# Danio rerio ttc27 Tetratricopeptide repeat protein 27 [K7DY99]

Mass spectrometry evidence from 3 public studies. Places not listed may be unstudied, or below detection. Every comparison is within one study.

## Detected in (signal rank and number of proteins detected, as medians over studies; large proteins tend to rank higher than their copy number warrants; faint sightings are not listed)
- embryo [rank 760 of 3800 (1 study)]
- PAC2 cells [rank 1300 of 6400 (1 study)]
- larval trunk [rank 2900 of 6800 (1 study)]

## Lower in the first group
- day 28 (late stationary phase) vs day 4 (early exponential phase) — zebrafish PAC2 embryonic cell line cultured cells — 2.3× (n=3)
- day 18 (early stationary phase) vs day 7 (mid-exponential phase) — zebrafish PAC2 embryonic cell line cultured cells — 2.1× (n=3)